# echs1 (Enoyl-CoA hydratase, mitochondrial), Danio rerio [Q7ZZ04]

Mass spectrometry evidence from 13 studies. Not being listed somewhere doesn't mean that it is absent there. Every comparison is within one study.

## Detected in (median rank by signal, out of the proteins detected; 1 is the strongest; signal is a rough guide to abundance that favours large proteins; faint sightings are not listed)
* atrium  no. 160 of 5300 (1 study)
* ventricle  no. 180 of 5000 (1 study)
* liver  no. 210 of 3000 (2 studies, 130 to 300)
* heart  no. 170 of 1200 (1 study)
* heart atrium  no. 150 of 830 (1 study)
* larval trunk  no. 530 of 5700 (1 study)
* heart ventricle  no. 160 of 440 (1 study)
* PAC2 cells  no. 740 of 6400 (1 study)
* eye  no. 620 of 2700 (1 study)
* sperm  no. 840 of 4700 (1 study)
* embryo  no. 640 of 2700 (2 studies, 300 to 980)
* testis  no. 420 of 1100 (1 study)
* endothelial cells  no. 1300 of 2000 (1 study)

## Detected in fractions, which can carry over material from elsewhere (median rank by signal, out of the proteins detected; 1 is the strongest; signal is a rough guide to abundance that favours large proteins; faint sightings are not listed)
* retina photoreceptors, outer segments  no. 230 of 1000 (1 study)

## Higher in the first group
* day 28 (late stationary phase) vs day 4 (early exponential phase), in zebrafish PAC2 embryonic cell line cultured cells: 1.8x (n=3)
* day 18 (early stationary phase) vs day 7 (mid-exponential phase), in zebrafish PAC2 embryonic cell line cultured cells: 1.6x (n=3)